NCU11323 – Uncharacterized protein, Neurospora crassa

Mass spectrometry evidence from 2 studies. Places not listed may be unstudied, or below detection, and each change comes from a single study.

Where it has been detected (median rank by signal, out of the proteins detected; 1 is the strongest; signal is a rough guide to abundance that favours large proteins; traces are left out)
  conidia  #1500 of 3600 (1 study)
  mycelium  #1900 of 3600 (1 study)
  cultured cells  #2400 of 3600 (1 study)